Title: PF3D7_1235700 (ATP synthase subunit beta), Plasmodium falciparum

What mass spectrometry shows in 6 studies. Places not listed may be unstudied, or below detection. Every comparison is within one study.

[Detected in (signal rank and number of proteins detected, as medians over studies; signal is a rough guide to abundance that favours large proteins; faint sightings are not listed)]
stage V gametocytes	no. 100 of 2300 (1 study)
gametocytes	no. 160 of 4300 (1 study)
cultured cells (Plasmodium falciparum with Homo sapiens)	no. 280 of 2500 (1 study)
cultured cells	no. 410 of 3800 (2 studies, 130 to 680)
asexual blood stage (Plasmodium falciparum with Homo sapiens)	no. 780 of 5900 (1 study)

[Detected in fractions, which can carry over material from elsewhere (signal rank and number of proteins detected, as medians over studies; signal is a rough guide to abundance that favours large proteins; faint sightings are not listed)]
gametocytes, 35-45% sucrose fraction	no. 72 of 1700 (1 study)
gametocytes, 45-60% sucrose fraction	no. 140 of 1700 (1 study)
gametocytes, 25-35% sucrose fraction	no. 200 of 1600 (1 study)

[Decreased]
Plasmodium falciparum gametocytes in cultured human red blood cells; GD1 knockout vs wild type, day 5: 1.7× (n=5)